VPS35 (Vacuolar protein sorting-associated protein 35), Felis catus

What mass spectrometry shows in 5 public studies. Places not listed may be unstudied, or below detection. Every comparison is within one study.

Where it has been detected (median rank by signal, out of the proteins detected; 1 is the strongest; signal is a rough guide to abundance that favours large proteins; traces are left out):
renal cortex  #290 of 2600 (1 study)
renal medulla  #410 of 2400 (1 study)
oocytes  #510 of 3200 (1 study)
blood serum  #480 of 1600 (1 study)
connective tissue  #560 of 1800 (1 study)
brain  #680 of 1300 (1 study)
skeletal muscle  #1400 of 2100 (1 study)